# PWP2 Periodic tryptophan protein 2 homolog, Homo sapiens [Q15269] (entries 1 to 238 of 715)

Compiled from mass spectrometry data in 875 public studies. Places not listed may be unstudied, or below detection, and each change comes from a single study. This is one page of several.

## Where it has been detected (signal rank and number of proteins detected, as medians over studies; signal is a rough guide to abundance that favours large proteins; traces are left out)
- IMR-32 cells | no. 190 of 3200 (1 study)
- KYSE-270 cells | no. 530 of 8300 (1 study)
- RCC4 cells | no. 500 of 6300 (1 study)
- VM-Cub-1 cells | no. 310 of 2400 (1 study)
- NCI-H929 cells | no. 640 of 8500 (1 study)
- fibroblasts (Homo sapiens with Human betaherpesvirus 5) | no. 580 of 6900 (1 study)
- JJN-3 cells | no. 700 of 8400 (1 study)
- CHP-212 cells | no. 350 of 1900 (1 study)
- HBLAK cells | no. 400 of 2400 (1 study)
- D283 Med cells | no. 830 of 9600 (1 study)
- SU.86.86 cells | no. 760 of 7900 (1 study)
- 293T cells (Homo sapiens with Severe acute respiratory syndrome coronavirus 2) | no. 790 of 7600 (1 study)
- cultured cancer cells | no. 940 of 8300 (1 study)
- embryonic stem cells | no. 950 of 7200 (5 studies, 590 to 2700)
- HMy2.C1R cells | no. 1000 of 7700 (1 study)
- pancreatic cancer cells | no. 910 of 6300 (3 studies, 530 to 1900)
- SW1710 cells | no. 580 of 2500 (1 study)
- Flp-In 293 cells | no. 1000 of 7700 (1 study)
- NCI-H1568 cells | no. 1000 of 7200 (1 study)
- N/TERT-1 keratinocytes | no. 1000 of 6900 (1 study)
- Huh7 cells (Homo sapiens with Severe acute respiratory syndrome coronavirus 2) | no. 1100 of 7600 (1 study)
- PSN1 cells | no. 1200 of 8900 (1 study)
- HEK293 Flp-In cells | no. 1200 of 8400 (1 study)
- HL-60 cells | no. 990 of 5500 (4 studies, 730 to 1900)
- T-REx-293 cells | no. 1100 of 7100 (2 studies, 960 to 1300)
- T-ALL cells | no. 940 of 4800 (2 studies, 330 to 1500)
- OV231 cells | no. 1200 of 7200 (1 study)
- LM2 cells | no. 1200 of 7400 (1 study)
- 293T cells | no. 1000 of 5400 (2 studies, 810 to 1200)
- SK-N-BE(2) cells (Homo sapiens with Human alphaherpesvirus 3) | no. 1000 of 5600 (1 study)
- MDA-MB-231-LM2 cells | no. 1100 of 5600 (1 study)
- A549 cells (Homo sapiens with Human adenovirus C serotype 5) | no. 1100 of 5600 (1 study)
- K029A cells | no. 1200 of 6600 (1 study)
- JeKo-1 cells | no. 1100 of 5500 (1 study)
- MEG-01 cells | no. 1300 of 7300 (2 studies, 920 to 1600)
- low-grade serous ovarian cancer cells | no. 860 of 3400 (1 study)
- MelJuSo cells | no. 1100 of 5000 (2 studies, 1000 to 1100)
- prostate cancer cells | no. 1400 of 8400 (2 studies, 970 to 1800)
- MIA PaCa-2 cells | no. 1200 of 6100 (8 studies, middle half 1100 to 1300)
- LS180 cells | no. 1600 of 11000 (1 study)
- Calu-3 cells | no. 1300 of 7400 (1 study)
- trophectoderm-like cells | no. 1400 of 8600 (1 study)
- TIG-3 cells | no. 1300 of 6700 (1 study)
- CD4+ T cells | no. 1400 of 7700 (2 studies, 360 to 2400)
- TEX cells | no. 1300 of 6800 (1 study)
- 1321N1 cells | no. 1600 of 11000 (1 study)
- proximal tubular epithelial cells | no. 1300 of 6400 (1 study)
- MCF7 and T47D cells | no. 1400 of 7400 (1 study)
- induced pluripotent stem cells | no. 1400 of 7500 (16 studies, middle half 1200 to 1700)
- KCNR cells | no. 1500 of 8700 (1 study)
- 1BR3-hTERT cells | no. 1400 of 7400 (1 study)
- colon cancer cells | no. 1300 of 6100 (1 study)
- A2780 cells | no. 1400 of 7300 (3 studies, 1200 to 1600)
- OMM2.3 cells | no. 930 of 3300 (1 study)
- LUHMES cells | no. 1100 of 4700 (2 studies)
- OCI-Ly1 cells | no. 1500 of 7900 (1 study)
- GP2d cells | no. 1300 of 6200 (1 study)
- fibroblasts | no. 1400 of 7300 (3 studies, 910 to 2100)
- HCCLM3 cells | no. 1300 of 5800 (1 study)
- NIH:OVCAR-3 cells | no. 1200 of 4900 (1 study)
- SUM159PT cells | no. 1300 of 5600 (5 studies, 690 to 2300)
- SD-1 cells | no. 1300 of 5700 (1 study)
- SNU-C5 cells (Homo sapiens with Escherichia coli) | no. 1600 of 9100 (1 study)
- HEL92.1.7 cells | no. 1300 of 5800 (1 study)
- Huh7 cells (Homo sapiens with MERS coronavirus) | no. 1400 of 6900 (1 study)
- OVCAR-8 cells | no. 1300 of 6000 (3 studies, 1300 to 2400)
- Mast97 cells | no. 1600 of 8700 (1 study)
- ME-1 cells | no. 1300 of 5800 (1 study)
- BT-549 cells | no. 1400 of 7000 (3 studies, 1300 to 3400)
- UT-7 cells | no. 1300 of 5900 (1 study)
- U1 cells (Homo sapiens with Human immunodeficiency virus 1) | no. 1400 of 6400 (1 study)
- MAST109 cells | no. 1600 of 8700 (1 study)
- H441 cells | no. 1500 of 7600 (3 studies, 1100 to 2000)
- stem cell-derived cerebral organoids | no. 1300 of 5600 (1 study)
- HD-MB03 cells | no. 1200 of 4300 (2 studies, 1100 to 1200)
- NCI-H660 cells | no. 1700 of 9500 (1 study)
- acute myeloid leukemia cells | no. 1200 of 4300 (1 study)
- SIG-M5 cells | no. 1300 of 5800 (1 study)
- H460 cells | no. 1200 of 4800 (2 studies, 920 to 1500)
- OVCAR-3 cells | no. 1200 of 4700 (2 studies, 1200 to 1300)
- SF188 cells | no. 940 of 2800 (1 study)
- SNU-C5 cells | no. 1600 of 8000 (1 study)
- H4 cells | no. 1300 of 5100 (1 study)
- KM12 cells | no. 1500 of 6700 (1 study)
- HCT116 cells | no. 1300 of 5300 (31 studies, middle half 1100 to 1400)
- Calu-3 cells (Homo sapiens with Severe acute respiratory syndrome coronavirus 2) | no. 1500 of 7400 (3 studies, 1200 to 1600)
- neuroblastoma cells | no. 1100 of 3800 (1 study)
- HAP1 cells | no. 1500 of 7000 (11 studies, middle half 1200 to 1800)
- K562 cells | no. 1400 of 6000 (20 studies, middle half 840 to 1600)
- HEK293T cells (Homo sapiens with Severe acute respiratory syndrome coronavirus 2) | no. 1300 of 5200 (1 study)
- SH-SY5Y cells | no. 1600 of 7300 (12 studies, middle half 1200 to 1900)
- A375R cells | no. 1400 of 5600 (1 study)
- iPSC-derived cardiac cells | no. 1500 of 6800 (1 study)
- NCI-H23 cells | no. 1400 of 5400 (2 studies)
- Hs 578T cells | no. 1400 of 5600 (2 studies)
- A375 cells | no. 1500 of 6000 (12 studies, middle half 1200 to 1800)
- embryoid bodies | no. 1600 of 7200 (1 study)
- HEK293 cells | no. 1500 of 6000 (45 studies, middle half 1200 to 1800)
- SW1463 cells | no. 1800 of 8600 (1 study)
- A549 cells (Homo sapiens with Simian adenovirus Y25 with Severe acute respiratory syndrome coronavirus 2) | no. 1500 of 6400 (1 study)
- 1411H cells | no. 870 of 2100 (1 study)
- UM-UC-3 cells | no. 1200 of 4100 (2 studies, 590 to 1900)
- MM6 cells | no. 1500 of 5900 (1 study)
- DKFZ-BT40 cells | no. 1400 of 5600 (1 study)
- SKM-1 cells | no. 1500 of 6000 (1 study)
- LNCaP cells | no. 1500 of 6000 (7 studies, 730 to 3000)
- BE(2)-C cells | no. 1400 of 5400 (2 studies, 860 to 2000)
- U2OS cells | no. 1300 of 4700 (16 studies, middle half 1100 to 1500)
- SK-BR-3 cells | no. 1300 of 4400 (2 studies, 940 to 1700)
- peripheral blood AML blasts | no. 1500 of 5500 (1 study)
- urothelial tumoroids | no. 1200 of 3800 (1 study)
- BT-20 cells | no. 1800 of 8100 (1 study)
- HPAC cells | no. 1500 of 6100 (1 study)
- U-87 MG cells | no. 1700 of 7400 (3 studies, 1700 to 2100)
- RKO cells | no. 1400 of 5200 (9 studies, middle half 1200 to 1600)
- DU145 cells | no. 1600 of 6200 (2 studies, 1500 to 1600)
- OCI-AML2 cells | no. 1400 of 5200 (2 studies, 1200 to 1700)
- HEK293T cells | no. 1500 of 5600 (32 studies, middle half 1100 to 2000)
- LNCaP AI cells | no. 1600 of 6700 (1 study)
- SK-MEL-2 cells | no. 1600 of 6600 (1 study)
- iPS cells | no. 1200 of 3400 (3 studies, 970 to 1700)
- KG-1 cells | no. 1600 of 6000 (1 study)
- HFFF-TERT fibroblasts (Homo sapiens with Human betaherpesvirus 5) | no. 1700 of 7000 (2 studies, 1500 to 1900)
- Huh7 cells | no. 1700 of 7400 (9 studies, middle half 1300 to 2400)
- iPSC-derived cardioids | no. 1400 of 4600 (1 study)
- SK-MEL-28 cells | no. 1700 of 7000 (2 studies, 1500 to 1900)
- RT-112 cells | no. 1000 of 2600 (2 studies, 630 to 1400)
- ES-2 cells | no. 1400 of 4800 (1 study)
- H1299 cells | no. 1600 of 5900 (2 studies, 1300 to 1800)
- PEO1 cells | no. 1600 of 6300 (1 study)
- C1R cells | no. 970 of 2200 (1 study)
- ovarian clear cell carcinoma cells | no. 1600 of 6100 (1 study)
- KBM-7 cells | no. 1800 of 7500 (1 study)
- U937 cells | no. 1500 of 5400 (6 studies, 1300 to 1900)
- LP-1 cells | no. 1900 of 8100 (1 study)
- Caco-2 cells | no. 1600 of 5900 (2 studies, 1300 to 1800)
- HSC-6 cells | no. 1200 of 3200 (1 study)
- KG-1a cells | no. 1600 of 6000 (1 study)
- SW620 cells | no. 1700 of 6500 (5 studies, 1000 to 3000)
- HepG2 cells | no. 1700 of 6700 (15 studies, middle half 1300 to 2500)
- ML-2 cells | no. 1600 of 5800 (1 study)
- EA.hy926 cells | no. 1900 of 7900 (2 studies, 1300 to 2400)
- SK-HEP-1 cells | no. 1300 of 3600 (1 study)
- PLB-985 cells | no. 1600 of 5900 (1 study)
- DKFZ-BT66 cells | no. 1600 of 5700 (1 study)
- tumor pericytes | no. 1600 of 5600 (1 study)
- hTERT RPE-1 cells | no. 1800 of 7100 (3 studies, 1700 to 2600)
- peripheral blood leukemia cells | no. 1600 of 5600 (3 studies, 1500 to 1900)
- enteroids | no. 1700 of 6300 (1 study)
- cancer cell lines | no. 1800 of 6900 (2 studies, 1100 to 2400)
- SET-2 cells | no. 1600 of 5900 (1 study)
- Jurkat cells | no. 1700 of 6200 (15 studies, middle half 1400 to 1700)
- Expi293F cells | no. 1200 of 3400 (1 study)
- Burkitt lymphoma tumor | no. 1500 of 4900 (1 study)
- T47D cells | no. 1600 of 5700 (4 studies, 1200 to 2700)
- Ewing sarcoma xenograft tumors (Homo sapiens with Mus musculus) | no. 1600 of 5600 (1 study)
- Merkel cell carcinoma xenograft tumor (Homo sapiens with Mus musculus) | no. 2200 of 11000 (1 study)
- MCF10A cells | no. 1700 of 6000 (6 studies, 920 to 2200)
- PL-21 cells | no. 1600 of 5700 (1 study)
- OCI-AML5 cells | no. 1700 of 5900 (1 study)
- gastric cancer cell lines | no. 1900 of 7500 (1 study)
- CCRF-CEM cells | no. 1300 of 3600 (1 study)
- CD4+CCR6+ T cells | no. 1600 of 5000 (1 study)
- cervical squamous cell carcinoma cells | no. 1800 of 6300 (1 study)
- WM239A cells | no. 1900 of 7200 (1 study)
- C3A cells | no. 1300 of 3400 (1 study)
- prostate tumor orthograft (Homo sapiens with Mus musculus) | no. 1200 of 3000 (1 study)
- AML blasts | no. 1700 of 5800 (2 studies, 1400 to 2000)
- DAOY cells | no. 1900 of 7000 (1 study)
- RS4;11 cells | no. 1700 of 5800 (1 study)
- colorectal cancer organoids | no. 1800 of 6300 (2 studies, 1400 to 2100)
- CD4+ CAR-T cells | no. 1600 of 5100 (1 study)
- LS174T cells | no. 1600 of 4700 (2 studies, 1300 to 1800)
- OE33 cells | no. 1500 of 4600 (2 studies, 1300 to 1700)
- HCT-15 cells | no. 1700 of 5400 (1 study)
- PC-3 and PC-3M cells | no. 1200 of 2600 (1 study)
- SKOV3-IP1 cells | no. 1800 of 6300 (1 study)
- iPSC-derived cardiomyocyte differentiation culture | no. 1500 of 4400 (1 study)
- SW480 cells | no. 1800 of 6500 (7 studies, 1500 to 3200)
- RD cells | no. 1600 of 5100 (1 study)
- A549 cells (Homo sapiens with Influenza A virus) | no. 1900 of 7100 (4 studies, 1100 to 2400)
- urothelial tumor cells | no. 1400 of 3700 (1 study)
- SEM cells | no. 2100 of 8100 (1 study)
- 451Lu cells | no. 1500 of 4000 (1 study)
- AsPC-1 cells | no. 1900 of 6700 (1 study)
- SK-N-BE(2)-C cells | no. 1600 of 4700 (1 study)
- CuFi-5 cells | no. 1400 of 3700 (1 study)
- OV81.2 cells | no. 2000 of 7200 (1 study)
- GAMG cells | no. 2000 of 7000 (2 studies, 1600 to 2300)
- EOL-1 cells | no. 1800 of 5900 (1 study)
- HSMM-C3 cells | no. 1500 of 4100 (1 study)
- Kasumi-1 cells | no. 1600 of 4500 (2 studies, 1500 to 1600)
- IGROV1 cells | no. 1700 of 5200 (1 study)
- Mono-Mac-6 cells | no. 1800 of 6000 (1 study)
- BT-474 cells | no. 1700 of 5200 (2 studies, 1600 to 1700)
- HaCaT cells | no. 1800 of 5800 (3 studies, 1200 to 2000)
- RH36 cells | no. 1600 of 4300 (1 study)
- CD8+ CAR-T cells | no. 1900 of 6400 (1 study)
- fibroblasts (Homo sapiens with Murine respirovirus) | no. 2100 of 7300 (1 study)
- SK-N-SH cells | no. 1400 of 3300 (1 study)
- THP-1 macrophages (Homo sapiens with Vaccinia virus) | no. 2100 of 7200 (1 study)
- MDA-MB-468 cells | no. 1900 of 6200 (4 studies, 970 to 2500)
- A673 cells | no. 1900 of 5900 (2 studies, 1200 to 2600)
- SK-MEL-147 cells | no. 2200 of 8000 (1 study)
- diffuse intrinsic pontine glioma cells | no. 1300 of 2600 (1 study)
- P12-ICHIKAWA cells | no. 1400 of 3300 (1 study)
- TT cells | no. 2200 of 8100 (1 study)
- HaCaT cells (Homo sapiens with Human alphaherpesvirus 1) | no. 1900 of 5800 (1 study)
- ChiPS4 cells | no. 1500 of 3900 (1 study)
- EGI-1 cells | no. 1900 of 5800 (1 study)
- patient-derived tumoroids | no. 2000 of 6600 (1 study)
- HMC3 cells | no. 2200 of 8100 (2 studies, 2100 to 2400)
- SCC-25 cells | no. 1400 of 3300 (1 study)
- COR-L24 cells | no. 2300 of 8500 (1 study)
- ERα-CALUX cells | no. 1700 of 4700 (1 study)
- THP-1 cells (Homo sapiens with Semliki Forest virus) | no. 1800 of 4900 (1 study)
- SUP-T1 cells | no. 1400 of 3100 (1 study)
- CD34+ bone marrow cells | no. 1600 of 4100 (1 study)
- cultured breast cell line | no. 2100 of 6900 (1 study)
- iPSC-derived endothelial cells | no. 2100 of 6700 (1 study)
- HPNE cells | no. 1800 of 4900 (1 study)
- MV4-11 cells | no. 2000 of 6000 (5 studies, 1700 to 4900)
- U251 cells | no. 2100 of 6600 (2 studies, 1400 to 2800)
- HepAD38 cells | no. 1700 of 4400 (1 study)
- A549 cells | no. 2000 of 6300 (21 studies, middle half 1900 to 2700)
- CD34+ hematopoietic stem/progenitor cells | no. 2100 of 7000 (1 study)
- HPAF-II cells | no. 1800 of 4900 (1 study)
- THP-1 cells | no. 1700 of 4600 (16 studies, middle half 1200 to 2100)
- N/TERT keratinocytes | no. 1800 of 4700 (1 study)
- 22Rv1 cells | no. 1900 of 5600 (6 studies, 1100 to 3900)
- MOLT-16 cells | no. 1500 of 3400 (1 study)
- SUIT-2.028 cells | no. 1100 of 1700 (1 study)
- HT-1080 cells | no. 1800 of 5000 (5 studies, 920 to 2900)
- pericytes | no. 2100 of 6500 (1 study)
- SK-N-SH cells (Homo sapiens with Japanese encephalitis virus) | no. 1500 of 3200 (1 study)
- SeAx cells | no. 1500 of 3500 (1 study)
- MDA-MB-231 cells | no. 1800 of 5000 (28 studies, middle half 1400 to 2500)
- LN-229 cells | no. 1400 of 2900 (1 study)